== Zbtb34 (Zinc finger and BTB domain containing 34), Mus musculus ==

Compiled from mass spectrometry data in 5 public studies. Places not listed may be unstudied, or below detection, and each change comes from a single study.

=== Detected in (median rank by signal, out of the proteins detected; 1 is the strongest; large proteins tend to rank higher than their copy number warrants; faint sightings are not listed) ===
• bone marrow inflammatory monocytes  no. 2900 of 6700 (1 study)
• posterior presomitic mesoderm  no. 4400 of 7800 (1 study)
• anterior presomitic mesoderm  no. 4500 of 7800 (1 study)
• somites  no. 4600 of 7800 (1 study)
• blood progenitor cells  no. 5600 of 8300 (1 study)

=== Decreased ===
• 48 h of epiblast-like cell induction vs untreated [mouse embryonic stem cells (E14TG2a) differentiated towards epiblast-like cells]: 1.7-fold (n=4)
• 72 h of epiblast-like cell induction vs untreated [mouse embryonic stem cells (E14TG2a) differentiated towards epiblast-like cells]: 1.6-fold (n=4)

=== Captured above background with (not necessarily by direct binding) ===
• HA-IKZF1 wild-type pull-down vs control cells pull-down [anti-HA pull-downs from mouse B3 pre-B cells]: quantified only in IKZF1 wild type (n=3)